**Proteins of human serum in the Triton X-114 detergent phase captured by nanodiamonds at pH 11**

Triton X-114 is a detergent that separates into a detergent-rich phase when warmed to 37 °C. It tends to partition hydrophobic and lipid-associated proteins away from the aqueous phase. Here the detergent phase from human serum was diluted, made alkaline (pH 11) and captured on nanodiamond particles, which were then digested for label-free LC-MS/MS.

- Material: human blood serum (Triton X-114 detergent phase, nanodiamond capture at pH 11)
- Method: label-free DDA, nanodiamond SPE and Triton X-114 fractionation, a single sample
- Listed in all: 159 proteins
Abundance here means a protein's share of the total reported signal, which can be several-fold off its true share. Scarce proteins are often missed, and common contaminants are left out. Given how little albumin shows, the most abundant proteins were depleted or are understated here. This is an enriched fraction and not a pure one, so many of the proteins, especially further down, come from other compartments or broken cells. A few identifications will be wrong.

gene,protein_name,share (%),annotated_in
C3,Complement C3,22,secreted and cell surface
FN1,Fibronectin,16,secreted and extracellular space
C4A,Complement C4-A,10,secreted and synapse
CFH,Complement factor H,8.6,secreted
C4BPA,C4b-binding protein alpha chain,4.3,secreted
PLG,Plasminogen,3.2,secreted
IGHM,Immunoglobulin heavy constant mu,2.8,secreted and cell membrane
ITIH2,Inter-alpha-trypsin inhibitor heavy chain H2,2.4,secreted
GSN,Gelsolin,2.1,cytoplasm and cytoskeleton
ITIH1,Inter-alpha-trypsin inhibitor heavy chain H1,1.9,secreted
IGHG1,Immunoglobulin gamma-1 heavy chain,1.5,secreted and cell membrane
C6,Complement component C6,1.5,secreted and target cell membrane
P0DOX7,Immunoglobulin kappa light chain,1.3,secreted and cell membrane
ITIH4,Inter-alpha-trypsin inhibitor heavy chain H4,1.3,secreted
APOE,Apolipoprotein E,1.1,secreted and extracellular space
C8B,Complement component C8 beta chain,1,secreted and target cell membrane
CFHR1,Complement factor H-related protein 1,1,secreted
IGLC3,Immunoglobulin lambda constant 3,1,secreted and cell membrane
C1QC,Complement C1q subcomponent subunit C,0.87,secreted and cell surface
THBS1,Thrombospondin-1,0.84,secreted and cell surface
VTN,Vitronectin,0.8,secreted and extracellular space
C7,Complement component C7,0.78,secreted and target cell membrane
PF4,Platelet factor 4,0.74,secreted
C5,Complement C5,0.7,secreted and target cell membrane
F2,Prothrombin,0.69,secreted and extracellular space
SAA4,Serum amyloid A-4 protein,0.66,secreted
IGHG3,Immunoglobulin heavy constant gamma 3,0.44,secreted and cell membrane
IGHA1,Immunoglobulin heavy constant alpha 1,0.43,secreted and cell membrane
C8G,Complement component C8 gamma chain,0.41,secreted and target cell membrane
C8A,Complement component C8 alpha chain,0.4,secreted and target cell membrane
C1QB,Complement C1q subcomponent subunit B,0.39,secreted and cell surface
CFB,Complement factor B,0.37,secreted and cell surface
C1QA,Complement C1q subcomponent subunit A,0.35,secreted and cell surface
AMBP,Protein AMBP,0.34,secreted and endoplasmic reticulum
APOB,Apolipoprotein B-100,0.33,cytoplasm and secreted
C1R,Complement C1r subcomponent,0.29,secreted and cell surface
KNG1,Kininogen-1,0.27,secreted and extracellular space
PPBP,Platelet basic protein,0.25,secreted
CD5L,CD5 antigen-like,0.24,secreted and cytoplasm
C1S,Complement C1s subcomponent,0.22,secreted and cell surface
APOL1,Apolipoprotein L1,0.2,secreted
C4B,Complement C4-B,0.19,secreted and synapse
C9,Complement component C9,0.19,secreted and target cell membrane
HP,Haptoglobin,0.19,secreted
A2M,Alpha-2-macroglobulin,0.17,secreted
SERPINF1,Pigment epithelium-derived factor,0.16,secreted and melanosome
CP,Ceruloplasmin,0.13,secreted
MST1,Hepatocyte growth factor-like protein,0.12,secreted
HABP2,Factor VII-activating protease,0.12,secreted
APCS,Serum amyloid P-component,0.12,secreted
APOC3,Apolipoprotein C-III,0.12,secreted
JCHAIN,Immunoglobulin J chain,0.12,secreted
IGHG2,Immunoglobulin heavy constant gamma 2,0.11,secreted and cell membrane
F5,Coagulation factor V,0.1,secreted
PROS1,Vitamin K-dependent protein S,0.098,secreted
CLU,Clusterin,0.096,secreted and cytoplasm
ECM1,Extracellular matrix protein 1,0.095,secreted and extracellular space
FGA,Fibrinogen alpha chain,0.094,secreted
FGB,Fibrinogen beta chain,0.09,secreted
VWF,von Willebrand factor,0.085,secreted and extracellular space
CFP,Properdin,0.082,secreted
C4BPB,C4b-binding protein beta chain,0.078,secreted
APOA2,Apolipoprotein A-II,0.062,secreted
S100A9,Protein S100-A9,0.059,secreted and cytoplasm
IGLL5/IGLC1,Immunoglobulin lambda-1 light chain,0.059,secreted and cell membrane
ITIH3,Inter-alpha-trypsin inhibitor heavy chain H3,0.054,secreted
IGKV3-20,Immunoglobulin kappa variable 3-20,0.054,secreted and cell membrane
F11,Coagulation factor XI,0.053,secreted
F12,Coagulation factor XII,0.051,secreted
FCN3,Ficolin-3,0.051,secreted
CFD,Complement factor D,0.049,secreted
HRG,Histidine-rich glycoprotein,0.045,secreted
HPX,Hemopexin,0.043,secreted
HPR,Haptoglobin-related protein,0.039,secreted
FGG,Fibrinogen gamma chain,0.039,secreted
TTR,Transthyretin,0.038,secreted and cytoplasm
IGKC,Immunoglobulin kappa constant,0.036,secreted and cell membrane
SPP2,Secreted phosphoprotein 24,0.036,secreted
PRG4,Proteoglycan 4,0.035,secreted
SERPINC1,Antithrombin-III,0.034,secreted and extracellular space
P0DOX2,Immunoglobulin alpha-2 heavy chain,0.034,secreted and cell membrane
S100A8,Protein S100-A8,0.032,secreted and cytoplasm
SAA1,Serum amyloid A-1 protein,0.03,secreted
FCN2,Ficolin-2,0.028,secreted
CPB2,Carboxypeptidase B2,0.028,secreted
CPN1,Carboxypeptidase N catalytic chain,0.028,secreted and extracellular space
APOC1,Apolipoprotein C-I,0.024,secreted
CFHR5,Complement factor H-related protein 5,0.022,secreted
IGKV2-30,Immunoglobulin kappa variable 2-30,0.019,secreted and cell membrane
LPA,Apolipoprotein(a),0.018,
C2,Complement C2,0.018,secreted and cell surface
ACTG1/ACTB,"Actin, cytoplasmic 2",0.017,cytoplasm and cytoskeleton
SERPIND1,Heparin cofactor 2,0.017,
APOD,Apolipoprotein D,0.016,secreted
CLEC3B,Tetranectin,0.016,secreted
CFI,Complement factor I,0.015,secreted and extracellular space
IGKV3-15/IGKV3D-7,Immunoglobulin kappa variable 3-15,0.014,secreted and cell membrane
APOM,Apolipoprotein M,0.014,secreted
APOC4,Apolipoprotein C-IV,0.014,secreted
IGLV3-21/IGLV3-9,Immunoglobulin lambda variable 3-21,0.013,secreted and cell membrane
IGKV3-11/IGKV3D-11,Immunoglobulin kappa variable 3-11,0.013,secreted and cell membrane
LYZ,Lysozyme C,0.012,secreted
IGHV6-1,Immunoglobulin heavy variable 6-1,0.012,secreted and cell membrane
SERPINF2,Alpha-2-antiplasmin,0.012,secreted
SERPING1,Plasma protease C1 inhibitor,0.012,secreted
LTBP1,Latent-transforming growth factor beta-binding protein 1,0.012,secreted and extracellular space
COL18A1,Collagen alpha-1(XVIII) chain,0.012,secreted and extracellular space
IGLV1-47/IGLV1-44,Immunoglobulin lambda variable 1-47,0.011,secreted and cell membrane
IGHV3-23,Immunoglobulin heavy variable 3-23,0.011,secreted and cell membrane
MMRN1,Multimerin-1,0.01,secreted
IGHV3-15,Immunoglobulin heavy variable 3-15,0.0099,secreted and cell membrane
WDR87,WD repeat-containing protein 87,0.0088,
IGHV3-7/IGHV3-21/IGHV3-48/…,Immunoglobulin heavy variable 3-7,0.0075,secreted and cell membrane
IGFALS,Insulin-like growth factor-binding protein complex acid labile subunit,0.007,secreted and extracellular space
APOC2,Apolipoprotein C-II,0.007,secreted
IGFBP3,Insulin-like growth factor-binding protein 3,0.0061,secreted and nucleus
F10,Coagulation factor X,0.0059,secreted
IGLV7-43/IGLV7-46,Immunoglobulin lambda variable 7-43,0.0056,secreted and cell membrane
SSC5D,Soluble scavenger receptor cysteine-rich domain-containing protein SSC5D,0.0052,secreted and cytoplasm
JUP,Junction plakoglobin,0.0051,cell junction and adherens junction
IGHV3-64D,Immunoglobulin heavy variable 3-64D,0.005,secreted and cell membrane
IGHV3-74,Immunoglobulin heavy variable 3-74,0.0048,secreted and cell membrane
IGF2,Insulin-like growth factor 2,0.0047,secreted
MBL2,Mannose-binding protein C,0.0045,secreted
IGHV3-49,Immunoglobulin heavy variable 3-49,0.0045,secreted and cell membrane
IGHV1-18,Immunoglobulin heavy variable 1-18,0.0044,secreted and cell membrane
FLNA,Filamin-A,0.0044,cytoplasm and cell cortex
MPO,Myeloperoxidase,0.0042,lysosome
PCOLCE,Procollagen C-endopeptidase enhancer 1,0.0039,secreted
IGHV3-43D/IGHV3-43,Immunoglobulin heavy variable 3-43D,0.0037,secreted and cell membrane
IGLV3-19,Immunoglobulin lambda variable 3-19,0.0036,secreted and cell membrane
COMP,Cartilage oligomeric matrix protein,0.0036,secreted and extracellular space
PSME4,Proteasome activator complex subunit 4,0.0033,cytoplasm and cytosol
RARRES2,Retinoic acid receptor responder protein 2,0.0032,secreted
HSPB1,Heat shock protein beta-1,0.0028,cytoplasm and nucleus
IGLV1-40,Immunoglobulin lambda variable 1-40,0.0027,secreted and cell membrane
IGKV1-17,Immunoglobulin kappa variable 1-17,0.0026,secreted and cell membrane
RNASE4,Ribonuclease 4,0.0026,secreted
CFHR2,Complement factor H-related protein 2,0.0025,secreted
HSPG2,Basement membrane-specific heparan sulfate proteoglycan core protein,0.0022,secreted and extracellular space
TLN1,Talin-1,0.0021,cell projection and ruffle membrane
H2AC14/H2AC12/H2AJ/…,Histone H2A type 1-J,0.002,nucleus and chromosome
HSPA5,Endoplasmic reticulum chaperone BiP,0.002,endoplasmic reticulum and melanosome
IGLV1-51,Immunoglobulin lambda variable 1-51,0.0018,secreted and cell membrane
IGLV8-61,Immunoglobulin lambda variable 8-61,0.0018,secreted and cell membrane
GAPDH,Glyceraldehyde-3-phosphate dehydrogenase,0.0017,cytoplasm and cytosol
F13A1,Coagulation factor XIII A chain,0.0017,cytoplasm and secreted
MYH9,Myosin-9,0.0016,cytoplasm and cytoskeleton
IGKV6D-21,Immunoglobulin kappa variable 6D-21,0.0013,secreted and cell membrane
EFEMP1,EGF-containing fibulin-like extracellular matrix protein 1,0.0013,secreted and extracellular space
ANG,Angiogenin,0.0012,secreted and nucleus
IGHV3-72,Immunoglobulin heavy variable 3-72,0.0012,secreted and cell membrane
P0DOX6,Immunoglobulin mu heavy chain,0.0012,secreted and cell membrane
H4C1,Histone H4,0.0011,nucleus and chromosome
LBP,Lipopolysaccharide-binding protein,0.0011,secreted and cytoplasmic granule membrane
MASP1,Mannan-binding lectin serine protease 1,0.00099,secreted
FABP5,Fatty acid-binding protein 5,0.00085,cytoplasm and nucleus
GPLD1,Phosphatidylinositol-glycan-specific phospholipase D,0.00058,secreted
FCGBP,IgGFc-binding protein,0.00053,secreted

Large complement proteins dominate, with C3, C4-A, factor H and C4b-binding protein near the top, together with fibronectin. All three C1q subunits and the terminal components C5 to C9 are detected. Thrombospondin-1 and platelet factor 4 reflect platelet release during clotting, as expected for serum.